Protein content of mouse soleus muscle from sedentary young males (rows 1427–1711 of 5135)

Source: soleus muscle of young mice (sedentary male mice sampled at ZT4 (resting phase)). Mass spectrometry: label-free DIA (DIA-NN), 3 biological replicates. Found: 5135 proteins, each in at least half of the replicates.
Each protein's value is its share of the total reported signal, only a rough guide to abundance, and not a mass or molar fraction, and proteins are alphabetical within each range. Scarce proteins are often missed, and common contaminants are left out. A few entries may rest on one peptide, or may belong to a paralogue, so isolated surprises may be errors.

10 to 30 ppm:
- Abcb10 (ATP-binding cassette sub-family B member 10, mitochondrial)
- Abcb1a (ATP-dependent translocase ABCB1)
- Abcb8 (Mitochondrial potassium channel ATP-binding subunit)
- Abcd3 (ATP-binding cassette sub-family D member 3)
- Abcf2 (ATP-binding cassette sub-family F member 2)
- Abhd16a (Phosphatidylserine lipase ABHD16A)
- Acacb (Acetyl-CoA carboxylase 2)
- Acot9 (Acyl-coenzyme A thioesterase 9, mitochondrial)
- Adck1 (AarF domain-containing protein kinase 1)
- Adpgk (ADP-dependent glucokinase)
- Afg1l (AFG1-like ATPase)
- Afg3l2 (Mitochondrial inner membrane m-AAA protease component AFG3L2)
- Agpat1 (1-acyl-sn-glycerol-3-phosphate acyltransferase alpha)
- Akr1e2 (1,5-anhydro-D-fructose reductase)
- Aldh1l1 (Cytosolic 10-formyltetrahydrofolate dehydrogenase)
- Alyref (THO complex subunit 4)
- Ap2a1 (AP-2 complex subunit alpha-1)
- Ap2a2 (AP-2 complex subunit alpha-2)
- Ap2s1 (AP-2 complex subunit sigma)
- Apeh (Acylamino-acid-releasing enzyme)
- Apmap (Adipocyte plasma membrane-associated protein)
- Apoe (Apolipoprotein E)
- Arhgdib (Rho GDP-dissociation inhibitor 2)
- Armc1 (Armadillo repeat-containing protein 1)
- Arpc1a (Actin-related protein 2/3 complex subunit 1A)
- Aspa (Aspartoacylase)
- Atad1 (Outer mitochondrial transmembrane helix translocase)
- Atg7 (Ubiquitin-like modifier-activating enzyme ATG7)
- Atp6v0d1 (V-type proton ATPase subunit d 1)
- B2m (Beta-2-microglobulin)
- Bax (Apoptosis regulator BAX)
- Bcam (Basal cell adhesion molecule)
- Bcap31 (B-cell receptor-associated protein 31)
- Bckdk (Branched-chain alpha-ketoacid dehydrogenase kinase)
- Bles03 (UPF0696 protein C11orf68 homolog)
- Bnip3 (BCL2/adenovirus E1B 19 kDa protein-interacting protein 3)
- Bola3 (BolA-like protein 3)
- Bpgm (Bisphosphoglycerate mutase)
- Cacybp (Calcyclin-binding protein)
- Camk2a (calcium/calmodulin-dependent protein kinase)
- Capn3 (Calpain-3)
- Carhsp1 (Calcium-regulated heat stable protein 1)
- Cast (Calpastatin)
- Cav3 (Caveolin-3)
- Ccdc25 (Coiled-coil domain-containing protein 25)
- Cdipt (CDP-diacylglycerol--inositol 3-phosphatidyltransferase)
- Cdv3 (Protein CDV3)
- Ces1c (Carboxylesterase 1C)
- Cltb (Clathrin light chain)
- Cnbp (CCHC-type zinc finger nucleic acid binding protein)
- Cnih4 (Protein cornichon homolog 4)
- Cobl (Protein cordon-bleu)
- Comt (Catechol O-methyltransferase)
- Copb1 (Coatomer subunit beta)
- Copg1 (Coatomer subunit gamma-1)
- Cops5 (COP9 signalosome complex subunit 5)
- Cops7a (COP9 signalosome complex subunit 7a)
- Cox20 (Cytochrome c oxidase assembly protein COX20, mitochondrial)
- Cp (Ceruloplasmin)
- Csnk1a1 (Casein kinase I isoform alpha)
- Csnk2a1 (Casein kinase II subunit alpha)
- Ctnna1 (Catenin alpha-1)
- Cul3 (Cullin-3)
- Cygb (Cytoglobin)
- Dag1 (Dystroglycan 1)
- Ddx5 (Probable ATP-dependent RNA helicase DDX5)
- Dffa (DNA fragmentation factor subunit alpha)
- Dhrs7 (Dehydrogenase/reductase SDR family member 7)
- Dpysl3 (Dihydropyrimidinase-like 3)
- Dst (Dystonin)
- Dtna (Dystrobrevin)
- Dynlrb1 (Dynein light chain roadblock-type 1)
- E0CYV9 (Uncharacterized protein C4orf54 homolog)
- Edc3 (Enhancer of mRNA-decapping protein 3)
- Edc4 (Enhancer of mRNA-decapping protein 4)
- Ehd3 (EH domain-containing protein 3)
- Eif2b3 (Translation initiation factor eIF2B subunit gamma)
- Eif3b (Eukaryotic translation initiation factor 3 subunit B)
- Eif3e (Eukaryotic translation initiation factor 3 subunit E)
- Eif3h (Eukaryotic translation initiation factor 3 subunit H)
- Eif3j1/Eif3j2 (Eukaryotic translation initiation factor 3 subunit J-A)
- Eif3l (Eukaryotic translation initiation factor 3 subunit L)
- Eif4g1 (Eukaryotic translation initiation factor 4, gamma 1)
- Enoph1 (Enolase-phosphatase E1)
- Erp44 (Endoplasmic reticulum resident protein 44)
- Esyt1 (Extended synaptotagmin-1)
- F2 (Prothrombin)
- Fahd1 (Oxaloacetate tautomerase FAHD1, mitochondrial)
- Farsb (Phenylalanine--tRNA ligase beta subunit)
- Fdx1 (Adrenodoxin, mitochondrial)
- Fem1aa (Protein fem-1 homolog A-A)
- Fermt2 (Fermitin family homolog 2)
- Fitm2 (Acyl-coenzyme A diphosphatase FITM2)
- Fn3k (Fructosamine-3-kinase)
- Fsd2 (Fibronectin type III and SPRY domain-containing protein 2)
- Fubp3 (Far upstream element (FUSE) binding protein 3)
- Fus (RNA-binding protein FUS)
- Fyco1 (FYVE and coiled-coil domain-containing protein 1)
- Galt (Galactose-1-phosphate uridylyltransferase)
- Ganab (Neutral alpha-glucosidase AB)
- Gcat (2-amino-3-ketobutyrate coenzyme A ligase, mitochondrial)
- Gclc (Glutamate--cysteine ligase catalytic subunit)
- Gfus (GDP-L-fucose synthase)
- Gimap4 (GTPase IMAP family member 4)
- Glo1 (Lactoylglutathione lyase)
- Gm56451 (Predicted gene, 56451)
- Gmfb (Glia maturation factor beta)
- Gmps (GMP synthase [glutamine-hydrolyzing])
- Gng5 (Guanine nucleotide-binding protein G(I)/G(S)/G(O) subunit gamma-5)
- Gpc1 (Glypican-1)
- Gphn (Gephyrin)
- Gpx1 (Glutathione peroxidase 1)
- Gsk3b (Glycogen synthase kinase-3 beta)
- Gucy1b1 (Guanylate cyclase soluble subunit beta-1)
- H2-Q10 (H-2 class I histocompatibility antigen, Q10 alpha chain)
- Hacd1 (Very-long-chain (3R)-3-hydroxyacyl-CoA dehydratase)
- Hdgf (Hepatoma-derived growth factor)
- Hdlbp (Vigilin)
- Hectd1 (E3 ubiquitin-protein ligase)
- Hint3 (Adenosine 5'-monophosphoramidase HINT3)
- Hmgb3 (High mobility group protein B3)
- Hnrnpc (Heterogeneous nuclear ribonucleoproteins C1/C2)
- Hnrnph2 (Heterogeneous nuclear ribonucleoprotein H2)
- Hp1bp3 (Heterochromatin protein 1-binding protein 3)
- Hscb (Iron-sulfur cluster co-chaperone protein HscB)
- Hsd17b12 (Very-long-chain 3-oxoacyl-CoA reductase)
- Impdh2 (Inosine-5'-monophosphate dehydrogenase 2)
- Inmt (Indolethylamine N-methyltransferase)
- Inpp1 (Inositol polyphosphate 1-phosphatase)
- Ipo7 (Importin-7)
- Iqgap1 (Ras GTPase-activating-like protein IQGAP1)
- Itga7 (Integrin alpha-7)
- Kars1 (Lysine--tRNA ligase)
- Kbtbd13 (Kelch repeat and BTB domain-containing protein 13)
- Khsrp (Far upstream element-binding protein 2)
- Klhl31 (Kelch-like protein 31)
- Kti12 (Protein KTI12 homolog)
- Ktn1 (Kinectin 1)
- Lamp1 (Lysosome-associated membrane glycoprotein 1)
- Lamtor3 (Ragulator complex protein LAMTOR3)
- Lancl1 (Glutathione S-transferase LANCL1)
- Lims1 (LIM and senescent cell antigen-like-containing domain protein)
- Lnpk (Endoplasmic reticulum junction formation protein lunapark)
- Lrba (Lipopolysaccharide-responsive and beige-like anchor protein)
- Lrrc20 (Leucine-rich repeat-containing protein 20)
- Lrrc38 (Leucine-rich repeat-containing protein 38)
- Lrrc59 (Leucine-rich repeat-containing protein 59)
- Lsm3 (U6 snRNA-associated Sm-like protein LSm3)
- Lyrm4 (LYR motif-containing protein 4)
- Maoa (Amine oxidase [flavin-containing] A)
- Maob (Amine oxidase [flavin-containing] B)
- Map2k4 (Dual specificity mitogen-activated protein kinase kinase 4)
- Mapk1 (Mitogen-activated protein kinase 1)
- Mapkapk2 (non-specific serine/threonine protein kinase)
- Mcpt4 (Mast cell protease 4)
- Mrpl15 (Large ribosomal subunit protein uL15m)
- Mrpl28 (Large ribosomal subunit protein bL28m)
- Mrpl3 (Large ribosomal subunit protein uL3m)
- Mrpl45 (Large ribosomal subunit protein mL45)
- Mrpl48 (Large ribosomal subunit protein mL48)
- Mrpl58 (Large ribosomal subunit protein mL62)
- Myl10 (Myosin regulatory light chain 10)
- Myl4 (Myosin, light polypeptide 4)
- Myo18b (Myosin XVIIIb)
- Nap1l1 (Nucleosome assembly protein 1-like 1)
- Ndufaf1 (Complex I intermediate-associated protein 30, mitochondrial)
- Ndufaf4 (NADH dehydrogenase [ubiquinone] 1 alpha subcomplex assembly factor 4)
- Nek7 (Serine/threonine-protein kinase Nek7)
- Nexn (Nexilin)
- Npm1 (Nucleophosmin)
- Nqo2 (Ribosyldihydronicotinamide dehydrogenase [quinone])
- Nsun2 (RNA cytosine C(5)-methyltransferase NSUN2)
- Nudt7 (Peroxisomal coenzyme A diphosphatase NUDT7)
- Nup98 (Nuclear pore complex protein Nup98-Nup96)
- Oxnad1 (Oxidoreductase NAD-binding domain-containing protein 1)
- Pacsin2 (Protein kinase C and casein kinase substrate in neurons protein 2)
- Pafah1b1 (Platelet-activating factor acetylhydrolase IB subunit beta)
- Parp1 (Poly [ADP-ribose] polymerase)
- Parp10 (Protein mono-ADP-ribosyltransferase PARP10)
- Parp4 (Protein mono-ADP-ribosyltransferase PARP4)
- Pfdn2 (Prefoldin subunit 2)
- Pfdn6 (Prefoldin subunit 6)
- Pfkfb1 (6-phosphofructo-2-kinase/fructose-2,6-bisphosphatase 1)
- Phyhd1 (Phytanoyl-CoA dioxygenase domain-containing protein 1)
- Pigt (GPI-anchor transamidase component PIGT)
- Pitpnb (Phosphatidylinositol transfer protein beta isoform)
- Plg (Plasminogen)
- Pon3 (Serum paraoxonase/lactonase 3)
- Ppid (Peptidyl-prolyl cis-trans isomerase D)
- Ppm1a (Protein phosphatase 1A)
- Ppp1r1a (Protein phosphatase 1 regulatory subunit 1A)
- Ppp3ca (Protein phosphatase 3 catalytic subunit alpha)
- Prkacb (cAMP-dependent protein kinase catalytic subunit beta)
- Prkag1 (5'-AMP-activated protein kinase subunit gamma-1)
- Prmt1 (Protein arginine N-methyltransferase 1)
- Prorsd1 (Prolyl-tRNA synthetase associated domain-containing protein 1)
- Prpf8 (Pre-mRNA-processing-splicing factor 8)
- Prps2 (Ribose-phosphate pyrophosphokinase 2)
- Prr33 (Proline rich 33)
- Prrc1 (Protein PRRC1)
- Psma4 (Proteasome subunit alpha type-4)
- Psmb6 (Proteasome subunit beta type-6)
- Psmd5 (26S proteasome non-ATPase regulatory subunit 5)
- Ptbp1 (Polypyrimidine tract-binding protein 1)
- Pter (N-acetyltaurine hydrolase)
- Ptma (Prothymosin alpha)
- Pycr2 (Pyrroline-5-carboxylate reductase 2)
- Pygb (Glycogen phosphorylase, brain form)
- Q8BNX5 (Uncharacterized protein)
- Q9D8L4 (Ig-like domain-containing protein)
- Qars1 (Glutaminyl-tRNA synthetase 1)
- Qki (KH domain-containing RNA-binding protein QKI)
- Rab11fip5 (Rab11 family-interacting protein 5)
- Rab1a (small monomeric GTPase)
- Rab35 (Ras-related protein Rab-35)
- Rab6a (Ras-related protein Rab-6A)
- Rad23b (UV excision repair protein RAD23 homolog B)
- Ralb (Ras-related protein Ral-B)
- Ranbp2 (E3 SUMO-protein ligase RanBP2)
- Rbbp7 (Histone-binding protein RBBP7)
- Rbm38 (RNA-binding protein 38)
- Rnf123 (E3 ubiquitin-protein ligase RNF123)
- Rnf7 (RING-box protein 2)
- Rpl26 (Large ribosomal subunit protein uL24)
- Rps24 (Small ribosomal subunit protein eS24)
- Rps6 (Small ribosomal subunit protein eS6)
- Rraga (Ras-related GTP-binding protein A)
- Rras (Ras-related protein R-Ras)
- Sec22b (Vesicle-trafficking protein SEC22b)
- Sec23a (Protein transport protein Sec23A)
- Sec31b (Protein transport protein Sec31B)
- Sepsecs (O-phosphoseryl-tRNA(Sec) selenium transferase)
- Serpinb1a (Leukocyte elastase inhibitor A)
- Serpinb9 (Leukocyte elastase inhibitor)
- Serpinf2 (Alpha-2-antiplasmin)
- Sf3b3 (Splicing factor 3B subunit 3)
- Sgcb (Beta-sarcoglycan)
- Sik3 (Serine/threonine-protein kinase SIK3)
- Sirt2 (NAD-dependent protein deacetylase sirtuin-2)
- Smpdl3a (Cyclic GMP-AMP phosphodiesterase SMPDL3A)
- Snrnp200 (U5 small nuclear ribonucleoprotein 200 kDa helicase)
- Snrpa (U1 small nuclear ribonucleoprotein A)
- Snrpd3 (Small nuclear ribonucleoprotein Sm D3)
- Snrpe (Small nuclear ribonucleoprotein E)
- Sorbs3 (Vinexin)
- Spcs1 (Signal peptidase complex subunit 1)
- Srsf7 (Serine/arginine-rich splicing factor 7)
- Ssbp1 (Single-stranded DNA-binding protein)
- Ssr4 (Translocon-associated protein subunit delta)
- Steap3 (STEAP family member 3)
- Stmp1 (Short transmembrane mitochondrial protein 1)
- Supv3l1 (ATP-dependent RNA helicase SUPV3L1, mitochondrial)
- Tacc2 (Transforming, acidic coiled-coil containing protein 2)
- Tars2 (Threonine--tRNA ligase, mitochondrial)
- Thrap3 (Thyroid hormone receptor-associated protein 3)
- Timm8b (Mitochondrial import inner membrane translocase subunit Tim8 B)
- Timm9 (Mitochondrial import inner membrane translocase subunit Tim9)
- Tiprl (TIP41-like protein)
- Tmed2 (Transmembrane emp24 domain-containing protein 2)
- Tmed5 (Transmembrane emp24 domain-containing protein 5)
- Tmed9 (Transmembrane emp24 domain-containing protein 9)
- Tmem143 (Transmembrane protein 143)
- Tns3 (Tensin-3)
- Tollip (Toll-interacting protein)
- Tomm5 (Mitochondrial import receptor subunit TOM5 homolog)
- Tpp1 (Tripeptidyl-peptidase 1)
- Tsfm (Elongation factor Ts, mitochondrial)
- Tsn (Translin)
- Ttc1 (Tetratricopeptide repeat protein 1)
- Txndc5 (Thioredoxin domain-containing protein 5)
- Txnrd2 (Thioredoxin reductase 2, mitochondrial)
- Uap1l1 (UDP-N-acetylhexosamine pyrophosphorylase-like protein 1)
- Uba3 (NEDD8-activating enzyme E1 catalytic subunit)
- Ubap2l (Ubiquitin-associated protein 2-like)
- Ube2k (Ubiquitin-conjugating enzyme E2 K)
- Ufm1 (Ubiquitin-fold modifier 1)
- Ufsp2 (Ufm1-specific protease 2)
- Usp9x (Ubiquitin carboxyl-terminal hydrolase 9X)
- Vars1 (Valine--tRNA ligase)
- Vps4a (Vacuolar protein sorting-associated protein 4A)
- Vwa5a (von Willebrand factor A domain-containing protein 5A)
- Xirp2 (Xin actin-binding repeat containing 2)
- Xpo1 (Exportin-1)
- Ybx1 (Y-box-binding protein 1)
- Ywhaq (14-3-3 protein theta)